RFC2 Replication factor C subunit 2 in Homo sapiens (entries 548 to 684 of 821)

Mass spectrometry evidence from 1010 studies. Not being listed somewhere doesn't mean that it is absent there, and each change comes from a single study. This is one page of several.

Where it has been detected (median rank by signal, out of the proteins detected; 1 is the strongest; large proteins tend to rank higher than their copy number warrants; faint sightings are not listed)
  pluripotent stem cell-derived neurons | #2800 of 4100 (1 study)
  colorectal cancer organoids | #3500 of 6300 (2 studies, 2700 to 4400)
  synovial membrane | #3700 of 7000 (1 study)
  mesenchymal stem cells | #3900 of 7500 (1 study)
  colon | #3400 of 5600 (2 studies, 2800 to 4000)
  kidney | #3600 of 6400 (1 study)
  iPSC-derived macrophages | #3900 of 7200 (2 studies, 3400 to 4400)
  pancreatic tumor | #4200 of 8200 (2 studies, 3600 to 4800)
  esophagus | #3600 of 5900 (2 studies, 3200 to 4000)
  differentiated neural progenitor cells | #3600 of 5900 (1 study)
  liver endothelial cells | #4300 of 8400 (1 study)
  PEO1 cells | #3700 of 6300 (1 study)
  OV231 cells | #4100 of 7200 (1 study)
  MRC-5 cells (Homo sapiens with Simian adenovirus Y25 with Severe acute respiratory syndrome coronavirus 2) | #3700 of 5900 (1 study)
  iPSC-derived endothelial cells | #4000 of 6700 (1 study)
  proximal tubular epithelial cells | #3900 of 6400 (1 study)
  craniopharyngioma | #3500 of 5300 (1 study)
  cardiac endothelial cells | #4500 of 8400 (1 study)
  microglia | #4200 of 7200 (1 study)
  HFFF-TERT fibroblasts (Homo sapiens with human cytomegalovirus) | #3800 of 5800 (1 study)
  colon goblet cells | #4100 of 6800 (1 study)
  germinal vesicle oocytes | #4100 of 6000 (1 study)
  HFFF2 cells | #4400 of 6700 (1 study)
  jejunal mucosa | #4500 of 6400 (1 study)
  blood outgrowth endothelial cells | #5100 of 8300 (1 study)

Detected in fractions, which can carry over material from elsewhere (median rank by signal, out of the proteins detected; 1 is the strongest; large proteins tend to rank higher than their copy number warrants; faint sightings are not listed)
  HAP1 cells, nucleus | #190 of 2400 (1 study)
  HEK293 cells, polysome fractions 9-10 | #240 of 2900 (1 study)
  SW480 cells, culture medium | #370 of 5100 (1 study)
  HEK293 cells, chromatin | #450 of 4500 (1 study)
  HEK293F cells, nucleus | #510 of 5100 (1 study)
  BEAS-2B cells, nucleus | #430 of 3600 (1 study)
  U2OS cells, nucleus | #400 of 3100 (1 study)
  HEK293 cells, polysome fractions 11-20 | #420 of 2300 (1 study)
  HEK293F cells, sucrose cushion pellet | #430 of 2000 (1 study)
  REH cells, nucleus | #370 of 1400 (1 study)
  KBM-7 cells, chromatin | #600 of 3200 (1 study)
  P493-6 cells, membranes | #560 of 2700 (1 study)
  HEK293F cells, cytosol | #610 of 2900 (1 study)
  HEK293 cells, Sarkosyl-soluble fraction | #660 of 3300 (1 study)
  K562 cells, NP-40-soluble fraction | #840 of 5400 (1 study)
  MDA-MB-231 cells, nucleus | #800 of 4600 (1 study)
  HEK293F cells, cytoplasm | #900 of 5700 (1 study)
  SU-DHL-5 cells, chromatin | #700 of 3400 (1 study)
  Huh7 cells, nucleus | #780 of 4200 (1 study)
  IMR-90 cells, insoluble fraction | #1100 of 7300 (1 study)
  KOPN-8 cells, cell surface | #630 of 2100 (1 study)
  HEK293T cells, mitochondria | #720 of 2700 (1 study)
  HEK293T cells, extracellular vesicles | #910 of 4200 (1 study)
  LAPC-4 cells, extracellular vesicles | #1100 of 5600 (1 study)
  fibroblasts, nucleus (Homo sapiens with Murine respirovirus) | #1200 of 6600 (1 study)
  HCT116 cells, nucleus | #890 of 3500 (3 studies, 470 to 930)
  U2OS cells, microtubule-enriched residue | #810 of 2800 (1 study)
  HEK293T cells, microsomes | #1200 of 6400 (1 study)
  NCI-H358 cells in decellularized lung scaffold, extracellular matrix extract (Homo sapiens with Rattus norvegicus) | #840 of 3000 (1 study)
  RPE1 cells, chromatin | #1000 of 4600 (1 study)
  SHEP21N cells, membranes | #900 of 3200 (1 study)
  BLaER1 cells, chromatin | #1100 of 4800 (1 study)
  Jurkat cells, extracellular vesicles | #1100 of 4600 (1 study)
  fibroblasts, nucleus | #1300 of 6600 (1 study)
  rhabdomyosarcoma cells, membranes | #1100 of 4500 (1 study)
  naive pluripotent stem cells, chromatin | #1300 of 5600 (1 study)
  16HBE14o- cells, microvesicles | #1100 of 3800 (1 study)
  glioblastoma cells, mitochondria-associated membranes | #1800 of 7500 (1 study)
  A549 cells, early endosomes (Homo sapiens with Influenza A virus) | #1900 of 7400 (1 study)
  A549 cells, late endosomes (Homo sapiens with Influenza A virus) | #2100 of 7200 (1 study)

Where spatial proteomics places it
  nucleus | U2OS cells, NCI-H2009 cells, SGBS adipocytes, THP-1 cells, CFBE41o- cells

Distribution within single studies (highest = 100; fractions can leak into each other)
  KOPN-8 cells cell surface 100, BEL-1 cells cell surface 72, BV-173 cells cell surface 48, SEM cells cell surface 45, down to SUP-B15 cells cell surface 27
  HL-60 cells 100, NB4 cells 80, ML-2 cells 78, KG-1a cells 75, down to ME-1 cells 44
  SK-MEL-1 cells 100, SH-4 cells 73, RPMI-7951 cells 66, A375 cells 55, down to G-361 cells 42
  KYSE-270 cells 100, SU.86.86 cells 90, COR-L24 cells 79, TT cells 28
  embryonic stem cells 100, 2102Ep cells 79
  HFE cells 100, MKN cells 50, NUGC cells 45
  induced pluripotent stem cells 100, iPSC-derived endothelial cells 13, HUVEC 13
  Jurkat cells 100, HEK293T cells 70, CAL-33 cells 63, SK-N-AS cells 49
  HCT116 cells 100, U2OS cells 81, HEK293T cells 69, RPE1 cells 47
  HLF cells 100, PH5CH hepatocytes 100, Hep3B cells 97, HLE cells 94, down to SNU-182 cells 45
  PH5CM-LTb1 cells 100, PH5CH-LTm cells 92, HLF cells 84, PH5CH cells 84, down to SNU-182 cells 38
  GIN8 cells 100, GIN31 cells 60, GIN28 cells 59, astrocytes 44
  MDA-MB-231 cells 100, BT-549 cells 74, MCF10A cells 32
  fractions of HEK293T cells: whole 100, microsomes 75, REEP5-positive ER membrane vesicles 29
  fractions of MDA-MB-231 cells: small extracellular vesicles 100, blebbisomes 57, motile vesicles 50, large extracellular vesicles 26

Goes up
  PRDX6 knockdown vs control siRNA — human A549 lung carcinoma cells — 1.5× (n=3)
  EBV infection (4 days) vs uninfected — primary B cells isolated from human peripheral blood and cultured — 2.1× (n=3)
  EBV infection (7 days) vs uninfected — primary B cells isolated from human peripheral blood and cultured — 2× (n=3)
  EBV infection (14 days) vs uninfected — primary B cells isolated from human peripheral blood and cultured — 1.7× (n=3)
  EBV infection (28 days) vs uninfected — primary B cells isolated from human peripheral blood and cultured — 1.5× (n=3)
  triple-negative breast tumor vs matched adjacent non-tumor tissue — surgically resected breast tissue from patients with triple-negative breast cancer — 1.8× (n=9)
  BT-549 triple-negative breast cancer cells vs non-tumorigenic MCF-10A cells — human BT-549 breast cancer cells vs human MCF-10A breast epithelial cells — 2.4× (n=9)
  3D culture vs 2D culture — human C3A hepatocellular carcinoma cells — 1.8× (n=3)
  invasive carcinoma vs FOXJ1-negative epithelium — laser-microdissected epithelial cells from human fallopian tube lesions and high-grade serous carcinoma — 1.5× (n=6)
  heat shock vs control — crude chromatin fraction of human HEK293 cells — 1.8× (n=3)
  heat shock followed by recovery vs control — crude chromatin fraction of human HEK293 cells — 1.7× (n=3)
  MG132 vs DMSO in cysteine-free medium — human HEK293T cells — 1.5× (n=4)
  HCMV infection (72 h) vs mock, in wild-type cells — human HFF-1 foreskin fibroblasts — 2× (n=4)
  HCMV infection (72 h) vs mock, in ZAP knockout cells — human HFF-1 foreskin fibroblasts — 1.9× (n=4)
  iPSC 201B7 vs parental dermal fibroblasts — human induced pluripotent stem cells 201B7 vs human dermal fibroblasts HDF1388 in culture — 5× (n=3)
  HSV-1 (MOI 1, 5 days) vs mock infection — human iPSC-derived (KOLF2.1J) neurons differentiated for 21 days — 1.5× (n=3)
  hepatocellular carcinoma tumor vs adjacent non-tumor tissue — liver tissue from patients with hepatocellular carcinoma — 2.4× (n=124)
  lung tumor vs normal tumor-adjacent tissue — lung tissue of non-small cell lung cancer patients — 1.7× (n=25)
  large cell carcinoma vs adenocarcinoma — early-stage non-small cell lung cancer tumours — 1.3× (n=22)
  large cell neuroendocrine carcinoma vs adenocarcinoma — early-stage non-small cell lung cancer tumours — 1.5× (n=10)
  ruxolitinib vs untreated, both in hypoxia (1% O2) — mitochondria isolated from human MCF-7 cells — 4.4×
  MDA-MB-231 triple-negative breast cancer cells vs non-tumorigenic MCF-10A cells — human MDA-MB-231 breast cancer cells vs human MCF-10A breast epithelial cells — 3.2× (n=9)
  signet ring carcinoma cells vs non-cancerous epithelial cells — laser-microdissected cells from formalin-fixed prostate tissue of a patient with signet ring cell carcinoma — 1.6× (n=3)
  48 h after enzymatic dissociation vs undissociated monolayer — human induced pluripotent stem cell-derived retinal pigment epithelium monolayers — 1.3× (n=3)
  enlarged cells vs contact-inhibited cells, both in palbociclib for 6 days — human RPE1 cells arrested in G1 with palbociclib — 1.5× (n=3)
  MVA infection (12 h) vs mock-infected (12 h) — PMA-differentiated human THP-1 macrophages — 1.3× (n=2)
  TNF plus Smac mimetic plus IDN-6556 (7 h) vs untreated — culture supernatant of human U937 cells — 2.9× (n=4)

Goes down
  6 Gy irradiation (48 h) vs untreated, in PBRM1 knockout cells — human 1BR3-hTERT immortalized fibroblasts — 2× (n=2)
  vemurafenib (24 h) vs untreated — human A375 melanoma cells — 1.6× (n=3)
  actinomycin D + nutlin-3a vs untreated — human A549 lung carcinoma cells (lysate) — 1.6× (n=3)
  RTCB knockout vs non-targeting control, both pre-treated with interferon alpha — human A549 lung adenocarcinoma cells pre-treated with interferon alpha — 1.8× (n=4)
  bleomycin (60 ug/mL, 72 h) vs DMSO control — human A549 lung adenocarcinoma cells — 1.9× (n=5)
  4 Gy ionizing radiation vs unirradiated, both PRDX6 knockdown — human A549 lung carcinoma cells — 1.9× (n=3)
  tubercidin vs DMSO, SARS-CoV-2 infected — human A549-ACE2 cells — 1.5× (n=4)
  osteogenic induction for 14 days vs growth medium (day 0), mock control cells — human ASC/TERT1 adipose-derived mesenchymal stem cells carrying an empty vector — 1.6× (n=3)
  osteogenic induction for 14 days vs growth medium (day 0), control shRNA cells — human ASC/TERT1 adipose-derived mesenchymal stem cells carrying a control shRNA vector — 1.5× (n=3)
  SARS-CoV-2 infection vs mock, both vehicle-treated — primary normal human bronchial epithelial cells (NHBE) grown in culture — 1.7× (n=6)
  20 µM E2 vs untreated — human BT474 breast cancer cells — 1.5× (n=4)
  day 70 vs day 0 of differentiation — human cerebral organoids derived from stem cells — 1.5× (n=4)
  day 120 vs day 0 of differentiation — human cerebral organoids derived from stem cells — 1.6× (n=4)
  differentiated cells vs stem cells — differentiated epithelial cells of human colon organoids grown in vitro vs stem cells of human colon organoids grown in vitro — 1.6× (n=3)
  cortical organoids (IDMA medium) vs undifferentiated iPSCs — 10-week cortical organoids differentiated from human induced pluripotent stem cells vs human induced pluripotent stem cells (UCLiOO017-A-1 line) — 4× (n=3)
  cortical organoids (BrainPhys medium) vs undifferentiated iPSCs — 10-week cortical organoids differentiated from human induced pluripotent stem cells vs human induced pluripotent stem cells (UCLiOO017-A-1 line) — 5.5× (n=3)
  STM METTL3 inhibitor vs DMSO — cultured human cells — 1.4× (n=4)
  14 days of differentiation (PBS) vs undifferentiated — human neural stem cells differentiated in culture for 14 days vs human neural stem cells in culture — 1.7× (n=3)
  doxycycline-induced EWSR1-FLI1 knockdown vs untreated — human EW-22 Ewing sarcoma cells with doxycycline-inducible EWSR1-FLI1 shRNA — 1.6× (n=3)
  gefitinib-resistant HCC827/GR vs parental HCC827 — human HCC827 lung adenocarcinoma cells — 2.2× (n=3)
  14 days on 3D PDMS scaffolds vs day 0 — CD34-positive hematopoietic stem cells from mobilized peripheral blood of healthy donors, expanded in vitro — 1.5× (n=4)
  simvastatin (25 µM, 48 h) vs vehicle control — human HepG2 cells — 2.4× (n=3, technical repeats)
  miR-940 overexpression vs control pre-miR transfection — human HT-1080 fibrosarcoma cells — 1.8× (n=4)
  PHD2 and GSTP1 double knockout vs control — human HT29 colorectal cancer cells — 1.6× (n=3)
  ionizing radiation-induced senescence vs proliferating cells — human hTERT RPE-1 retinal pigment epithelial cells — 6.4× (n=4)
  day 7 vs day 0 of differentiation — human imBMEP-A immortalized bone marrow erythroid progenitor cells — 17× (n=8)
  replicative senescent vs proliferative — NP-40-insoluble fraction of human IMR90 lung fibroblasts — 1.9× (n=4)
  replicative senescent vs proliferative, both ATP-supplemented — NP-40-insoluble fraction of human IMR90 lung fibroblasts — 1.8× (n=4)
  replicative senescent vs proliferative — NP-40-soluble fraction of human IMR90 lung fibroblasts — 1.9× (n=4)